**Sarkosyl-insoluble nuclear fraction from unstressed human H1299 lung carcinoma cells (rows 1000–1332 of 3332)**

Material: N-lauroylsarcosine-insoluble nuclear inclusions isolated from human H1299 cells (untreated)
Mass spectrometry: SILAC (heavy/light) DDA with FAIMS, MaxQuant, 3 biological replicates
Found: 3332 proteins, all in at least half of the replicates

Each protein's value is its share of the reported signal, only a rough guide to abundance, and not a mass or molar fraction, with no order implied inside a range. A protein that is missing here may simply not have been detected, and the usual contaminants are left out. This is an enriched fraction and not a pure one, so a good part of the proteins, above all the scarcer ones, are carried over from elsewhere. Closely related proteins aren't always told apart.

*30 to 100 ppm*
AARS2: usual location: mitochondrion; ABL1/ABL2: usual location: cytoplasm and cytoskeleton; ACADM: usual location: mitochondrion; ACAT1: usual location: mitochondrion; ACIN1: usual location: nucleus and nucleoplasm; ACOT1/ACOT2: usual location: cytoplasm and cytosol; ACOT9: usual location: mitochondrion; ACSL4: usual location: mitochondrion and peroxisome; ADH5: usual location: cytoplasm; ADNP: usual location: nucleus and chromosome; AFG3L2: usual location: mitochondrion; AIFM1: usual location: mitochondrion and cytoplasm; AIFM2: usual location: lipid droplet and cell membrane; AIMP2: usual location: cytoplasm and cytosol; AKAP12: usual location: cytoplasm and cell cortex; ANKRD27: usual location: early endosome and late endosome; ARHGAP1: usual location: cytoplasm; ARHGDIA: usual location: cytoplasm; ARPC2: usual location: cytoplasm and cytoskeleton; ARPC4: usual location: cytoplasm and cytoskeleton.
ATP5F1D: usual location: mitochondrion; ATP5PO: usual location: mitochondrion; ATP6V0D1: usual location: membrane and lysosome; BPNT1; BUB3: usual location: nucleus and chromosome; BZW1; CALM3/CALM2/CALM1: usual location: cytoplasm and cytoskeleton; CAND1: usual location: cytoplasm and nucleus; CAPZA1: usual location: cytoplasm and cytoskeleton; CAT: usual location: peroxisome; CBR1: usual location: cytoplasm; CBX1: usual location: nucleus; CBX6: usual location: nucleus and chromosome; CCAR2: usual location: nucleus and cytoplasm; CD44: usual location: cell membrane and cell projection; CD63: usual location: cell membrane and lysosome; CDC37: usual location: cytoplasm; CDC42: usual location: cell membrane and cytoplasm; CDC42BPB: usual location: cytoplasm and cell membrane; CDC73: usual location: nucleus.
CDCP1: usual location: cell membrane and secreted; CDK5RAP1: usual location: mitochondrion; CENPB: usual location: nucleus and chromosome; CENPC: usual location: nucleus and chromosome; CEP350: usual location: cytoplasm and cytoskeleton; CEP63: usual location: cytoplasm and cytoskeleton; CHERP: usual location: cytoplasm and perinuclear region; CHM: usual location: cytoplasm and cytosol; CHORDC1; CKAP5: usual location: cytoplasm and cytoskeleton; CLPTM1: usual location: membrane; CMAS: usual location: nucleus; CNDP2: usual location: cytoplasm; COPG1: usual location: cytoplasm and Golgi; CPNE1: usual location: nucleus and cytoplasm; CPNE3: usual location: nucleus and cytoplasm; CPSF3: usual location: nucleus; CSTB: usual location: cytoplasm and nucleus; CUL4A; CUL7: usual location: cytoplasm and cytoskeleton.
CYB5R3: usual location: endoplasmic reticulum and mitochondrion; CYCS: usual location: mitochondrion; CYFIP1: usual location: cytoplasm and perinuclear region; DAP3: usual location: mitochondrion; DDX43; DEK: usual location: nucleus; DHFR: usual location: mitochondrion and cytoplasm; DHX33: usual location: nucleus and nucleolus; DHX36: usual location: nucleus and cytoplasm; DHX38: usual location: nucleus; DICER1: usual location: cytoplasm and perinuclear region; DLAT: usual location: mitochondrion; DNAJA1: usual location: membrane and cytoplasm; DNMBP: usual location: cytoplasm and Golgi; DOCK7: usual location: cell projection and axon; DTYMK; ECHS1: usual location: mitochondrion; ECPAS: usual location: endoplasmic reticulum and endosome; EEF1E1: usual location: cytoplasm and cytosol; EHD4: usual location: early endosome membrane and recycling endosome membrane.
EIF2A; EIF3G: usual location: cytoplasm and nucleus; EIF5: usual location: cytoplasm; EIF5B: usual location: cytoplasm; ELP2: usual location: cytoplasm and nucleus; EMG1: usual location: nucleus and nucleolus; ERAL1: usual location: mitochondrion; ERBIN: usual location: cell junction and hemidesmosome; ERLIN1/ERLIN2: usual location: endoplasmic reticulum; FAM111B; FAM83H: usual location: cytoplasm and cytoskeleton; FARSB: usual location: cytoplasm; FHL2: usual location: cytoplasm and nucleus; FKBP4: usual location: cytoplasm and cytosol; FYTTD1: usual location: nucleus and nucleoplasm; G6PD: usual location: cytoplasm and cytosol; GADD45B; GARRE1: usual location: cytoplasm and p-body; GATAD2B: usual location: nucleus and chromosome; GDI2: usual location: cytoplasm and membrane.
GEMIN5: usual location: nucleus and nucleoplasm; GFM1: usual location: mitochondrion; GFPT1; GLRX3: usual location: cytoplasm and cytosol; GLYR1: usual location: nucleus and chromosome; GOT2: usual location: mitochondrion and cell membrane; GPATCH2L; GRPEL1: usual location: mitochondrion; GRSF1: usual location: mitochondrion and cytoplasm; GSDMA: usual location: cytoplasm and perinuclear region; GSS; GTF2I: usual location: cytoplasm and nucleus; GTF3C3: usual location: nucleus; GTPBP10: usual location: nucleus and nucleolus; HACD3: usual location: endoplasmic reticulum; HERC4: usual location: cytoplasm and cytosol; HINT2: usual location: mitochondrion; HLTF: usual location: cytoplasm and nucleus; HMGCS1: usual location: cytoplasm; HNRNPH2: usual location: nucleus and nucleoplasm.
HNRNPR: usual location: nucleus and microsome; HYOU1: usual location: endoplasmic reticulum; IARS2: usual location: mitochondrion; IDH1: usual location: cytoplasm and cytosol; IDI1: usual location: peroxisome; IFT122: usual location: cell projection and cilium; IGF2R: usual location: Golgi and endosome membrane; IK: usual location: nucleus and nucleoplasm; INCENP: usual location: nucleus and chromosome; INTS11: usual location: nucleus and cytoplasm; ISYNA1: usual location: cytoplasm; KAT7: usual location: nucleus and chromosome; KDM5A: usual location: nucleus and nucleolus; KMT2B: usual location: nucleus; KPNA1: usual location: cytoplasm and nucleus; KRAS: usual location: cell membrane and endomembrane system; LARP4B: usual location: cytoplasm and cytosol; LASP1: usual location: cytoplasm and cell cortex; LIN28B: usual location: nucleus and nucleolus; LRCH3: usual location: cytoplasm.
LRRC47; LRRC59: usual location: microsome membrane and endoplasmic reticulum; LSS: usual location: endoplasmic reticulum; LYAR: usual location: nucleus and nucleolus; LYN: usual location: cell membrane and nucleus; M0R2C6 (serine--tRNA ligase); MAD2L1: usual location: nucleus and chromosome; MAP1B: usual location: cytoplasm and cytoskeleton; MBD1: usual location: nucleus and chromosome; MDH1: usual location: cytoplasm and cytosol; MELK: usual location: cell membrane; MEPCE: usual location: nucleus; MFN2: usual location: mitochondrion; MIS18BP1: usual location: nucleus and chromosome; MRFAP1: usual location: nucleus and cytoplasm; MRPL13: usual location: mitochondrion; MRPL16: usual location: mitochondrion; MRPL2: usual location: mitochondrion; MRPL22: usual location: mitochondrion; MRPS16: usual location: mitochondrion.
MRPS22: usual location: mitochondrion; MRPS23: usual location: mitochondrion; MRPS7: usual location: mitochondrion; MRPS9: usual location: mitochondrion; MTA2: usual location: nucleus; MTIF2: usual location: mitochondrion; MTO1: usual location: mitochondrion; MTREX: usual location: nucleus and nucleoplasm; MYO9B: usual location: cytoplasm and cell cortex; NAGK; NBR1: usual location: cytoplasm and cytoplasmic vesicle; NCAPG: usual location: nucleus and cytoplasm; NCLN: usual location: endoplasmic reticulum; NDC80: usual location: nucleus and chromosome; NDUFB4: usual location: mitochondrion; NDUFS2: usual location: mitochondrion; NDUFS7: usual location: mitochondrion; NDUFV2: usual location: mitochondrion; NEPRO: usual location: nucleus and nucleolus; NFE2L1: usual location: endoplasmic reticulum and nucleus.
NIBAN1: usual location: cytoplasm and membrane; NKAP/NKAPL: usual location: nucleus; NKTR: usual location: cell membrane; NOB1: usual location: nucleus; NPC1: usual location: late endosome membrane and lysosome; NPLOC4: usual location: cytoplasm and cytosol; NSF: usual location: cytoplasm; NSUN2: usual location: nucleus and nucleolus; NUDCD1: usual location: cytoplasm and nucleus; NUFIP2: usual location: nucleus and cytoplasm; NUP133: usual location: nucleus and nuclear pore complex; NUP153: usual location: nucleus and nuclear pore complex; NUP85: usual location: nucleus and nuclear pore complex; NUP88: usual location: nucleus and nuclear pore complex; OLA1: usual location: cytoplasm and nucleus; OPA1: usual location: mitochondrion; OTUB1: usual location: cytoplasm; PAFAH1B1: usual location: cytoplasm and cytoskeleton; PAK2: usual location: cytoplasm and nucleus; PATL1: usual location: cytoplasm and p-body.
PBRM1: usual location: nucleus; PCYT1A: usual location: cytoplasm and cytosol; PDCD5; PDE12: usual location: mitochondrion; PDIA4: usual location: endoplasmic reticulum and melanosome; PDP1: usual location: mitochondrion; PEG10: usual location: extracellular vesicle membrane and cytoplasm; PELO: usual location: cytoplasm; PEX1: usual location: cytoplasm and cytosol; PEX3: usual location: peroxisome; PFKP: usual location: cytoplasm; PHRF1; PKP1: usual location: cell junction and desmosome; PLAA: usual location: nucleus and cytoplasm; PLAU: usual location: secreted; PLIN3: usual location: lipid droplet and endosome membrane; PMPCA: usual location: mitochondrion; PNN: usual location: nucleus and cell junction; PNO1: usual location: nucleus and nucleolus; PNPT1: usual location: cytoplasm and mitochondrion.
POLR1C: usual location: nucleus and nucleolus; POLR2H: usual location: nucleus and nucleolus; POR: usual location: endoplasmic reticulum; PPA1: usual location: cytoplasm; PPFIBP1: usual location: cytoplasm and cell cortex; PPIG: usual location: nucleus; PRKAG1; PRKRA: usual location: cytoplasm and perinuclear region; PRPS2; PSMD12; PSMD3; PTPN14: usual location: cytoplasm and cytoskeleton; PYCR1: usual location: mitochondrion; PYGL: usual location: cytoplasm and cytosol; RAB13: usual location: cell membrane and cytoplasmic vesicle membrane; RAB2A: usual location: endoplasmic reticulum and melanosome; RAB3GAP2: usual location: cytoplasm and endoplasmic reticulum; RAB8A: usual location: cell membrane and Golgi; RABGAP1: usual location: cytoplasm and cytosol; RAD23B: usual location: nucleus and cytoplasm.
RAD50: usual location: nucleus and chromosome; RALB: usual location: cell membrane and midbody; RAP2B/RAP2A: usual location: recycling endosome membrane; RAVER1: usual location: nucleus and cytoplasm; RCC1: usual location: nucleus and chromosome; RELB: usual location: nucleus and cytoplasm; RFC2: usual location: nucleus; RFC4: usual location: nucleus; RFTN1: usual location: cell membrane and cytoplasm; RICTOR: usual location: cell membrane and endoplasmic reticulum; RIPK1: usual location: cytoplasm and cell membrane; RLIG1; RPA1: usual location: nucleus and pml body; RPS12: usual location: cytoplasm and nucleus; RPS19BP1: usual location: nucleus and nucleolus; RRM2: usual location: cytoplasm and nucleus; SACM1L: usual location: endoplasmic reticulum and Golgi; SAFB: usual location: nucleus; SAR1A: usual location: endoplasmic reticulum and Golgi; SARS1: usual location: cytoplasm and nucleus.
SART3: usual location: nucleus and nucleoplasm; SCAF1: usual location: nucleus; SCARB2: usual location: lysosome; SDHA: usual location: mitochondrion; SEC31A: usual location: cytoplasm and cytoplasmic vesicle; SEC61A1/SEC61A2: usual location: endoplasmic reticulum; SEPTIN11: usual location: cytoplasm and cytoskeleton; SEPTIN9: usual location: cytoplasm and cytoskeleton; SERPINB6: usual location: cytoplasm; SLC20A1: usual location: cell membrane; SLC38A2: usual location: cell membrane; SLC39A7: usual location: endoplasmic reticulum and Golgi; SLC3A2: usual location: apical cell membrane and cell membrane; SLC4A7: usual location: basolateral cell membrane and apical cell membrane; SLK: usual location: cytoplasm; SMC2: usual location: nucleus and cytoplasm; SMC6: usual location: nucleus and chromosome; SMG8; SNAP23: usual location: cell membrane and synapse; SNRPB2: usual location: nucleus.
SNX2: usual location: early endosome membrane and cell projection; SPAG9: usual location: cytoplasm and perinuclear region; SPC24: usual location: nucleus and chromosome; SPTAN1: usual location: cytoplasm and cytoskeleton; SPTLC1: usual location: endoplasmic reticulum; SRM; SRSF4: usual location: nucleus; SRSF5: usual location: nucleus; STIP1: usual location: cytoplasm and nucleus; STMN2/STMN1: usual location: cytoplasm and perinuclear region; STT3A: usual location: endoplasmic reticulum; SUCLG2: usual location: mitochondrion; TARBP2: usual location: cytoplasm and perinuclear region; TARS1: usual location: cytoplasm; TAX1BP1: usual location: cytoplasm and mitochondrion; TBC1D15: usual location: cytoplasm; TCF25: usual location: nucleus and cytoplasm; TEDC1: usual location: cell projection and cilium; TES: usual location: cytoplasm and cell junction; TFRC: usual location: cell membrane and melanosome.
TICRR: usual location: nucleus; TMEM70: usual location: mitochondrion; TNPO1: usual location: cytoplasm and nucleus; TOMM40: usual location: mitochondrion; TRIP4: usual location: nucleus and cytoplasm; TSFM: usual location: mitochondrion; TSR1: usual location: nucleus and nucleolus; TTLL12: usual location: cytoplasm and midbody; TWF2: usual location: cytoplasm and cytoskeleton; TXNL1: usual location: cytoplasm and nucleus; TXNRD1: usual location: cytoplasm and nucleus; UBA2: usual location: cytoplasm and nucleus; UBXN1: usual location: cytoplasm; UFL1: usual location: endoplasmic reticulum and cytoplasm; UGGT1: usual location: endoplasmic reticulum; UQCR10: usual location: mitochondrion; UQCRC1: usual location: mitochondrion; VIRMA: usual location: nucleus and nucleoplasm; VPS18: usual location: late endosome membrane and lysosome; VTA1: usual location: cytoplasm and endosome membrane.
WASHC5: usual location: cytoplasm and cytosol; WDR6: usual location: cytoplasm; WDR76; XRN2: usual location: nucleus and nucleolus; ZC3H7A: usual location: nucleus; ZCCHC7: usual location: nucleus and nucleolus; ZFP36L1: usual location: nucleus and cytoplasm; ZFR: usual location: nucleus and cytoplasm; ZNF121: usual location: nucleus; ZNF268: usual location: nucleus and cytoplasm; ZNF462: usual location: nucleus; ZNF850: usual location: nucleus; ZNFX1: usual location: mitochondrion and cytoplasm.